Title: Estrogen receptor RIME interactome versus rabbit IgG in DMSO-treated human MCF7 breast cancer cells

MCF7 is an estrogen receptor-positive (ER+) luminal breast cancer cell line that carries wild-type p53. RIME (rapid immunoprecipitation mass spectrometry of endogenous proteins) crosslinks proteins on chromatin with formaldehyde, then pulls down a chosen factor with an antibody to identify the proteins held near it. Here an anti-ER antibody was compared with a non-specific rabbit IgG control, in cells given only the DMSO vehicle for 3 h.

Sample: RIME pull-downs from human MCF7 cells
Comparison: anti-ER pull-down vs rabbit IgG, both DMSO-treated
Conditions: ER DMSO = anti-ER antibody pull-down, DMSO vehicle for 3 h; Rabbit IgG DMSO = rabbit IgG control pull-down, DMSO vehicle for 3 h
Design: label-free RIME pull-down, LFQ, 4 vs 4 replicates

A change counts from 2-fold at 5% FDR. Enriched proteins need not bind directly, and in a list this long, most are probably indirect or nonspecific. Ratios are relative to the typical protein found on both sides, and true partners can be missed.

Of 1267 proteins compared, 310 were enriched.

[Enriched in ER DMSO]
gene	protein_name	factor	replicates_agreeing
UBR4	E3 ubiquitin-protein ligase UBR4	11000-fold	4/4
GET3	ATPase GET3	1400-fold	4/4
GREB1	Protein GREB1	1100-fold	4/4
CCAR1	Cell division cycle and apoptosis regulator protein 1	590-fold	4/4
UBL4A	Ubiquitin-like protein 4A	130-fold	4/4
ESR1	Estrogen receptor	110-fold	4/4
CPSF1	Cleavage and polyadenylation specificity factor subunit 1	110-fold	4/4
SAFB	Scaffold attachment factor B1	86-fold	4/4
DDX42	ATP-dependent RNA helicase DDX42	49-fold	4/4
AKAP8	A-kinase anchor protein 8	25-fold	4/4
XPO5	Exportin-5	23-fold	4/4
HNRNPUL1	Heterogeneous nuclear ribonucleoprotein U-like protein 1	23-fold	4/4
SUPT6H	Transcription elongation factor SPT6	21-fold	4/4
AKAP8L	A-kinase anchor protein 8-like	21-fold	4/4
RAVER1	Ribonucleoprotein PTB-binding 1	19-fold	4/4
SQSTM1	Sequestosome-1	19-fold	4/4
RBM12	RNA-binding protein 12	18-fold	4/4
MBNL1	Muscleblind-like protein 1	18-fold	4/4
MTA2	Metastasis-associated protein MTA2	18-fold	4/4
PRDX4	Peroxiredoxin-4	18-fold	4/4
YLPM1	YLP motif-containing protein 1	17-fold	4/4
SAFB2	Scaffold attachment factor B2	17-fold	4/4
NKRF	NF-kappa-B-repressing factor	17-fold	4/4
HGS	Hepatocyte growth factor-regulated tyrosine kinase substrate	16-fold	4/4
GTPBP4	GTP-binding protein 4	16-fold	4/4
SUPT5H	Transcription elongation factor SPT5	16-fold	4/4
SRRT	Serrate RNA effector molecule homolog	15-fold	4/4
ZFR	Zinc finger RNA-binding protein	15-fold	4/4
MTA1	Metastasis-associated protein MTA1	14-fold	4/4
NCOA5	Nuclear receptor coactivator 5	14-fold	4/4
ZNF638	Zinc finger protein 638	14-fold	4/4
KIF2C	Kinesin-like protein KIF2C	14-fold	4/4
TRIM33	E3 ubiquitin-protein ligase TRIM33	13-fold	4/4
DDX21	Nucleolar RNA helicase 2	13-fold	4/4
NR2F2/NR2F1	COUP transcription factor 2	13-fold	4/4
HNRNPUL2	Heterogeneous nuclear ribonucleoprotein U-like protein 2	13-fold	4/4
GATA3	Trans-acting T-cell-specific transcription factor GATA-3	13-fold	4/4
MYEF2	Myelin expression factor 2	13-fold	4/4
RPA1	Replication protein A 70 kDa DNA-binding subunit	11-fold	4/4
NUDT16L1	Tudor-interacting repair regulator protein	11-fold	4/4
TBL1XR1	F-box-like/WD repeat-containing protein TBL1XR1	11-fold	4/4
PSME3	Proteasome activator complex subunit 3	11-fold	4/4
CPSF7	Cleavage and polyadenylation specificity factor subunit 7	10-fold	4/4
GET4	Golgi to ER traffic protein 4 homolog	9.7-fold	4/4
WDR33	pre-mRNA 3' end processing protein WDR33	9.5-fold	4/4
U2SURP	U2 snRNP-associated SURP motif-containing protein	9.5-fold	4/4
SMARCA5	SWI/SNF-related matrix-associated actin-dependent regulator of chromatin subfamily A member 5	9.1-fold	4/4
CTBP1	C-terminal-binding protein 1	8.4-fold	4/4
FAM50A	Protein FAM50A	8-fold	4/4
NXF1	Nuclear RNA export factor 1	7.9-fold	4/4
RCOR1	REST corepressor 1	7.9-fold	4/4
TCERG1	Transcription elongation regulator 1	7.9-fold	4/4
HDAC1	Histone deacetylase 1	7.7-fold	4/4
HDAC2	Histone deacetylase 2	7.5-fold	4/4
GATAD2A	Transcriptional repressor p66-alpha	7.2-fold	4/4
PPM1G	Protein phosphatase 1G	7.1-fold	4/4
CTBP2	C-terminal-binding protein 2	6.7-fold	4/4
MOV10	Helicase MOV-10	6.7-fold	4/4
TAF15	TATA-binding protein-associated factor 2N	6.6-fold	4/4
HNRNPK	Heterogeneous nuclear ribonucleoprotein K	6.5-fold	4/4
CHD4	Chromodomain-helicase-DNA-binding protein 4	6.5-fold	4/4
HMGB2	High mobility group protein B2	5.9-fold	4/4
NOSIP	Nitric oxide synthase-interacting protein	5.5-fold	4/4
PDS5B	Sister chromatid cohesion protein PDS5 homolog B	5.4-fold	4/4
UBTF	Nucleolar transcription factor 1	5.3-fold	4/4
HNRNPH3	Heterogeneous nuclear ribonucleoprotein H3	5.3-fold	4/4
CCAR2	Cell cycle and apoptosis regulator protein 2	5.2-fold	4/4
RBM17	Splicing factor 45	5.1-fold	4/4
SRSF5	Serine/arginine-rich splicing factor 5	5-fold	4/4
HNRNPF	Heterogeneous nuclear ribonucleoprotein F	4.9-fold	4/4
XRN2	5'-3' exoribonuclease 2	4.8-fold	4/4
HNRNPH1	Heterogeneous nuclear ribonucleoprotein H	4.8-fold	4/4
HNRNPL	Heterogeneous nuclear ribonucleoprotein L	4.8-fold	4/4
PAK2	Serine/threonine-protein kinase PAK 2	4.7-fold	4/4
USP7	Ubiquitin carboxyl-terminal hydrolase 7	4.7-fold	4/4
DDX27	Probable ATP-dependent RNA helicase DDX27	4.7-fold	4/4
ARFGAP1	ADP-ribosylation factor GTPase-activating protein 1	4.7-fold	4/4
RALY	RNA-binding protein Raly	4.5-fold	4/4
SSB	Lupus La protein	4.4-fold	4/4
HNRNPH2	Heterogeneous nuclear ribonucleoprotein H2	4.4-fold	4/4
EWSR1	RNA-binding protein EWS	4.4-fold	4/4
DDX17	Probable ATP-dependent RNA helicase DDX17	4.3-fold	4/4
HNRNPD	Heterogeneous nuclear ribonucleoprotein D0	4.3-fold	4/4
MRPL24	Large ribosomal subunit protein uL24m	4.3-fold	4/4
SUMO2	Small ubiquitin-related modifier 2	4.3-fold	4/4
DDX5	Probable ATP-dependent RNA helicase DDX5	4.3-fold	4/4
ZEB1	Zinc finger E-box-binding homeobox 1	4.3-fold	4/4
SON	Protein SON	4.2-fold	4/4
EMG1	Ribosomal RNA small subunit methyltransferase NEP1	4.2-fold	4/4
RCC1	Regulator of chromosome condensation	4.2-fold	4/4
FUBP1	Far upstream element-binding protein 1	4.2-fold	4/4
TCEA1	Transcription elongation factor A protein 1	4.2-fold	4/4
BRIX1	Ribosome biogenesis protein BRX1 homolog	4.2-fold	4/4
SF1	Splicing factor 1	4.1-fold	4/4
AP2A1	AP-2 complex subunit alpha-1	4.1-fold	4/4
HNRNPC/HNRNPCL1/HNRNPCL2	Heterogeneous nuclear ribonucleoproteins C1/C2	4.1-fold	4/4
ADNP	Activity-dependent neuroprotector homeobox protein	4.1-fold	4/4
KHDRBS1	KH domain-containing, RNA-binding, signal transduction-associated protein 1	4-fold	4/4
ELAVL1	ELAV-like protein 1	4-fold	4/4
HNRNPR	Heterogeneous nuclear ribonucleoprotein R	4-fold	4/4
U2AF2	Splicing factor U2AF 65 kDa subunit	4-fold	4/4
INPP4B	Inositol polyphosphate 4-phosphatase type II	4-fold	4/4
FAM120A	Constitutive coactivator of PPAR-gamma-like protein 1	4-fold	4/4
HNRNPA3	Heterogeneous nuclear ribonucleoprotein A3	3.9-fold	4/4
HNRNPU	Heterogeneous nuclear ribonucleoprotein U	3.9-fold	4/4
MATR3	Matrin-3	3.9-fold	4/4
SEC16A	Protein transport protein Sec16A	3.9-fold	4/4
HNRNPAB	Heterogeneous nuclear ribonucleoprotein A/B	3.9-fold	4/4
PLXNA2/PLXNA4	Plexin-A2	3.9-fold	4/4
SLTM	SAFB-like transcription modulator	3.8-fold	4/4
HNRNPA2B1	Heterogeneous nuclear ribonucleoproteins A2/B1	3.8-fold	4/4
RBM14	RNA-binding protein 14	3.8-fold	4/4
SRSF9	Serine/arginine-rich splicing factor 9	3.8-fold	4/4
PRPF3	U4/U6 small nuclear ribonucleoprotein Prp3	3.7-fold	4/4
HNRNPDL	Heterogeneous nuclear ribonucleoprotein D-like	3.7-fold	4/4
USP5	Ubiquitin carboxyl-terminal hydrolase 5	3.7-fold	4/4
ESRP1	Epithelial splicing regulatory protein 1	3.7-fold	4/4
RBM4	RNA-binding protein 4	3.7-fold	4/4
KHSRP	Far upstream element-binding protein 2	3.7-fold	4/4
CHERP	Calcium homeostasis endoplasmic reticulum protein	3.7-fold	4/4
RBMX	RNA-binding motif protein, X chromosome	3.7-fold	4/4
RPL35	Large ribosomal subunit protein uL29	3.7-fold	4/4
RBM12B	RNA-binding protein 12B	3.6-fold	4/4
WBP11	WW domain-binding protein 11	3.6-fold	4/4
NUMA1	Nuclear mitotic apparatus protein 1	3.6-fold	4/4
GTF2I	General transcription factor II-I	3.5-fold	4/4
FUS	RNA-binding protein FUS	3.5-fold	4/4
HNRNPA0	Heterogeneous nuclear ribonucleoprotein A0	3.5-fold	4/4
TOP2B	DNA topoisomerase 2-beta	3.5-fold	4/4
TARDBP	TAR DNA-binding protein 43	3.5-fold	4/4
RBM3	RNA-binding protein 3	3.5-fold	4/4
HNRNPA1/HNRNPA1L2	Heterogeneous nuclear ribonucleoprotein A1	3.4-fold	4/4
PES1	Pescadillo homolog	3.4-fold	4/4
KDM1A	Lysine-specific histone demethylase 1A	3.4-fold	4/4
CDK11B/CDK11A	Cyclin-dependent kinase 11B	3.4-fold	4/4
SFPQ	Splicing factor, proline- and glutamine-rich	3.3-fold	4/4
U2AF1	Splicing factor U2AF 35 kDa subunit	3.3-fold	4/4
CIRBP	Cold-inducible RNA-binding protein	3.3-fold	4/4
RBM39	RNA-binding protein 39	3.3-fold	4/4
ILF3	Interleukin enhancer-binding factor 3	3.3-fold	4/4
SRSF2	Serine/arginine-rich splicing factor 2	3.2-fold	4/4
HNRNPM	Heterogeneous nuclear ribonucleoprotein M	3.2-fold	4/4
BCLAF1	Bcl-2-associated transcription factor 1	3.2-fold	4/4
PPHLN1	Periphilin-1	3.2-fold	4/4
GMPS	GMP synthase [glutamine-hydrolyzing]	3.2-fold	4/4
NONO	Non-POU domain-containing octamer-binding protein	3.2-fold	4/4
H1-0	Histone H1.0	3.1-fold	4/4
NCBP1	Nuclear cap-binding protein subunit 1	3.1-fold	4/4
DAZAP1	DAZ-associated protein 1	3.1-fold	4/4
CPSF6	Cleavage and polyadenylation specificity factor subunit 6	3.1-fold	4/4
MRPL38	Large ribosomal subunit protein mL38	3.1-fold	4/4
TIAL1	Nucleolysin TIAR	3.1-fold	4/4
PTBP1	Polypyrimidine tract-binding protein 1	3.1-fold	4/4
SRSF3	Serine/arginine-rich splicing factor 3	3.1-fold	4/4
DKC1	H/ACA ribonucleoprotein complex subunit DKC1	3-fold	4/4
DEK	Protein DEK	3-fold	4/4
HCFC1	Host cell factor 1	3-fold	4/4
SCYL1	N-terminal kinase-like protein	3-fold	4/4
PSPC1	Paraspeckle component 1	3-fold	4/4
LUC7L2	Putative RNA-binding protein Luc7-like 2	3-fold	4/4
RBM25	RNA-binding protein 25	3-fold	4/4
ANXA7	Annexin A7	3-fold	4/4
SNRPA	U1 small nuclear ribonucleoprotein A	2.9-fold	4/4
FEN1	Flap endonuclease 1	2.9-fold	4/4
QKI	KH domain-containing RNA-binding protein QKI	2.9-fold	4/4
DDX18	ATP-dependent RNA helicase DDX18	2.9-fold	4/4
TRA2A	Transformer-2 protein homolog alpha	2.9-fold	4/4
FLII	Protein flightless-1 homolog	2.9-fold	4/4
TRA2B	Transformer-2 protein homolog beta	2.9-fold	4/4
CRNKL1	Crooked neck-like protein 1	2.8-fold	4/4
FUBP3	Far upstream element-binding protein 3	2.8-fold	4/4
SF3A3	Splicing factor 3A subunit 3	2.8-fold	4/4
NUDT21	Cleavage and polyadenylation specificity factor subunit 5	2.8-fold	4/4
SNRPC	U1 small nuclear ribonucleoprotein C	2.8-fold	4/4
MSH6	DNA mismatch repair protein Msh6	2.7-fold	4/4
SNRNP70	U1 small nuclear ribonucleoprotein 70 kDa	2.7-fold	4/4
SF3B2	Splicing factor 3B subunit 2	2.7-fold	4/4
CUL9	Cullin-9	2.7-fold	4/4
HMGB3	High mobility group protein B3	2.7-fold	4/4
SYNCRIP	Heterogeneous nuclear ribonucleoprotein Q	2.7-fold	4/4
SRSF6	Serine/arginine-rich splicing factor 6	2.7-fold	4/4
PAPSS1	Bifunctional 3'-phosphoadenosine 5'-phosphosulfate synthase 1	2.7-fold	4/4
CELF1	CUGBP Elav-like family member 1	2.7-fold	4/4
FTSJ3	pre-rRNA 2'-O-ribose RNA methyltransferase FTSJ3	2.7-fold	4/4
SNW1	SNW domain-containing protein 1	2.6-fold	4/4
DHX15	ATP-dependent RNA helicase DHX15	2.6-fold	4/4
RNF20	E3 ubiquitin-protein ligase BRE1A	2.6-fold	4/4
FMR1	Fragile X messenger ribonucleoprotein 1	2.6-fold	4/4
CSTF1	Cleavage stimulation factor subunit 1	2.6-fold	4/4
CBX5	Chromobox protein homolog 5	2.6-fold	4/4
SMARCA4	SWI/SNF-related matrix-associated actin-dependent regulator of chromatin subfamily A member 4	2.5-fold	4/4
SUB1	Activated RNA polymerase II transcriptional coactivator p15	2.5-fold	4/4
MRPL4	Large ribosomal subunit protein uL4m	2.5-fold	4/4
HDGF	Hepatoma-derived growth factor	2.5-fold	4/4
RPL19	Large ribosomal subunit protein eL19	2.5-fold	4/4
SSRP1	FACT complex subunit SSRP1	2.5-fold	4/4
RPL18A	Large ribosomal subunit protein eL20	2.5-fold	4/4
SRI	Sorcin	2.5-fold	4/4
RCC2	Protein RCC2	2.5-fold	4/4
ZNF207	BUB3-interacting and GLEBS motif-containing protein ZNF207	2.5-fold	4/4
STRBP	Spermatid perinuclear RNA-binding protein	2.4-fold	4/4
SRSF1	Serine/arginine-rich splicing factor 1	2.4-fold	4/4
MRPL48	Large ribosomal subunit protein mL48	2.4-fold	4/4
SART1	U4/U6.U5 tri-snRNP-associated protein 1	2.4-fold	4/4
ANXA11	Annexin A11	2.4-fold	4/4
PCBP1	Poly(rC)-binding protein 1	2.4-fold	4/4
NELFA	Negative elongation factor A	2.4-fold	4/4
HMGB1	High mobility group protein B1	2.4-fold	4/4
PQBP1	Polyglutamine-binding protein 1	2.3-fold	4/4
RBBP4	Histone-binding protein RBBP4	2.3-fold	4/4
ILF2	Interleukin enhancer-binding factor 2	2.3-fold	4/4
RBBP7	Histone-binding protein RBBP7	2.3-fold	4/4
AKR1C3	Aldo-keto reductase family 1 member C3	2.3-fold	4/4
MEPCE	7SK snRNA methylphosphate capping enzyme	2.3-fold	4/4
SF3B4	Splicing factor 3B subunit 4	2.3-fold	4/4
RPL32	Large ribosomal subunit protein eL32	2.2-fold	4/4
SRSF10	Serine/arginine-rich splicing factor 10	2.2-fold	4/4
RPL36AL	Ribosomal protein eL42-like	2.2-fold	4/4
SRSF7	Serine/arginine-rich splicing factor 7	2.2-fold	4/4
NELFB	Negative elongation factor B	2.2-fold	4/4
SUPT16H	FACT complex subunit SPT16	2.2-fold	4/4
MSH2	DNA mismatch repair protein Msh2	2.2-fold	4/4
SNRPD2	Small nuclear ribonucleoprotein Sm D2	2.2-fold	4/4
SF3B1	Splicing factor 3B subunit 1	2.2-fold	4/4
APEX1	DNA repair nuclease/redox regulator APEX1	2.2-fold	4/4
NCL	Nucleolin	2.1-fold	4/4
SNRPA1	U2 small nuclear ribonucleoprotein A'	2.1-fold	4/4
G3BP2	Ras GTPase-activating protein-binding protein 2	2.1-fold	4/4
TOP1	DNA topoisomerase 1	2.1-fold	4/4
CBX1	Chromobox protein homolog 1	2.1-fold	4/4
H1-10	Histone H1.10	2.1-fold	4/4
MACROH2A1	Core histone macro-H2A.1	2.1-fold	4/4
GCA	Grancalcin	2.1-fold	4/4
FAM98B	Protein FAM98B	2.1-fold	4/4
XRCC5	X-ray repair cross-complementing protein 5	2.1-fold	4/4
BUB3	Mitotic checkpoint protein BUB3	2-fold	4/4
RPL29	Large ribosomal subunit protein eL29	2-fold	4/4
SNRPB/SNRPN	Small nuclear ribonucleoprotein-associated proteins B and B'	2-fold	4/4

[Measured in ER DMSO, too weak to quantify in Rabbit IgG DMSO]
gene_name	description	replicates_detected
EXD2	Exonuclease 3'-5' domain-containing protein 2	4/4
GTPBP2	GTP-binding protein 2	4/4
NCOA3	Nuclear receptor coactivator 3	4/4
KCMF1	E3 ubiquitin-protein ligase KCMF1	4/4
PHF12	PHD finger protein 12	4/4
ARID3A	AT-rich interactive domain-containing protein 3A	4/4
BAG6	Large proline-rich protein BAG6	4/4
LIMA1	LIM domain and actin-binding protein 1	4/4
GATAD1	GATA zinc finger domain-containing protein 1	4/4
RBM10	RNA-binding protein 10	4/4
MIS18A	Protein Mis18-alpha	4/4
RBM15	RNA-binding protein 15	4/4
SIN3B	Paired amphipathic helix protein Sin3b	4/4
CHLSN	Protein cholesin	4/4
TFAP2C	Transcription factor AP-2 gamma	4/4
SMARCD2	SWI/SNF-related matrix-associated actin-dependent regulator of chromatin subfamily D member 2	4/4
RXRA	Retinoic acid receptor RXR-alpha	4/4
WBP2	WW domain-binding protein 2	4/4
PTBP3	Polypyrimidine tract-binding protein 3	4/4
FOXA1	Hepatocyte nuclear factor 3-alpha	4/4
GRHL2	Grainyhead-like protein 2 homolog	4/4
MIDEAS	Mitotic deacetylase-associated SANT domain protein	4/4
AGFG1	Arf-GAP domain and FG repeat-containing protein 1	4/4
MRPL40	Large ribosomal subunit protein mL40	4/4
C4A/C4B	Complement C4-A	4/4
MIS18BP1	Mis18-binding protein 1	4/4
STRN4	Striatin-4	4/4
KDM5A	Lysine-specific demethylase 5A	4/4
CPSF4	Cleavage and polyadenylation specificity factor subunit 4	4/4
OGT	UDP-N-acetylglucosamine--peptide N-acetylglucosaminyltransferase 110 kDa subunit	4/4
RPL7L1	Ribosomal protein uL30-like	4/4
ESRRA	Steroid hormone receptor ERR1	4/4
STAM	Signal transducing adapter molecule 1	4/4
ZMYM2	Zinc finger MYM-type protein 2	4/4
ADAR	Double-stranded RNA-specific adenosine deaminase	4/4
DIPK2A	Divergent protein kinase domain 2A	4/4
RIPK2	Receptor-interacting serine/threonine-protein kinase 2	4/4
EP300	Histone acetyltransferase p300	4/4
FLYWCH2	FLYWCH family member 2	4/4
PPIL1	Peptidyl-prolyl cis-trans isomerase-like 1	4/4
ZMIZ1	Zinc finger MIZ domain-containing protein 1	4/4
MRPL45	Large ribosomal subunit protein mL45	4/4
HRG	Histidine-rich glycoprotein	4/4
VRK1	Serine/threonine-protein kinase VRK1	4/4
PM20D2	Xaa-Arg dipeptidase	4/4
APOBEC3B/APOBEC3A	DNA dC->dU-editing enzyme APOBEC-3B	4/4
BCL9L	B-cell CLL/lymphoma 9-like protein	4/4
DNAJC8	DnaJ homolog subfamily C member 8	4/4
DNAJC9	DnaJ homolog subfamily C member 9	4/4
MRPL47	Large ribosomal subunit protein uL29m	4/4
NCOR2	Nuclear receptor corepressor 2	4/4
PCF11	Pre-mRNA cleavage complex 2 protein Pcf11	4/4
OIP5	Protein Mis18-beta	4/4
HMCES	Abasic site processing protein HMCES	4/4
ZNF703/ZNF503	Zinc finger protein 703	4/4
EMSY	BRCA2-interacting transcriptional repressor EMSY	4/4
NACC1	Nucleus accumbens-associated protein 1	4/4
GATAD2B	Transcriptional repressor p66-beta	4/4
DERPC	Decreased expression in renal and prostate cancer protein	4/4
PEF1	Peflin	4/4
RBM45	RNA-binding protein 45	4/4
CREBBP	CREB-binding protein	4/4
TLE5	TLE family member 5	4/4
WDR5	WD repeat-containing protein 5	4/4
CTNNBL1	Beta-catenin-like protein 1	4/4
YPEL5	Protein yippee-like 5	4/4
NFIC	Nuclear factor 1 C-type	4/4
MORF4L1	Mortality factor 4-like protein 1	4/4
ARID1A	AT-rich interactive domain-containing protein 1A	4/4
DDX24	ATP-dependent RNA helicase DDX24	4/4
ABCF1	ATP-binding cassette sub-family F member 1	4/4
CLK3	Dual specificity protein kinase CLK3	4/4

Alongside the estrogen receptor itself, the enriched proteins include well-known ER chromatin partners such as GREB1, the coactivator NCOA3 and the corepressor NCOR2, plus components of the NuRD complex (MTA1, MTA2, GATAD2A) and of the SIN3B–PHF12 repressor complex. Because the cells are crosslinked, enriched proteins may sit near ER on chromatin rather than binding it directly.